**3-dehydrosphinganine reductase (Kdsr), Drosophila melanogaster**

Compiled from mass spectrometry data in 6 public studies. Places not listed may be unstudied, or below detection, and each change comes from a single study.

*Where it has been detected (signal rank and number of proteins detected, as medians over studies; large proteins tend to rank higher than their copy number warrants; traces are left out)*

S2R+ cells; no. 870 of 4200 (1 study)
larva; no. 1300 of 5100 (2 studies, 790 to 1800)
midgut; no. 920 of 1900 (2 studies, 550 to 1300)
prepupa; no. 2100 of 6900 (1 study)

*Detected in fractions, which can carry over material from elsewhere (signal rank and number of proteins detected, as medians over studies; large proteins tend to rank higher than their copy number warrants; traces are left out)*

S2 cells, lipid droplets; no. 310 of 4100 (1 study)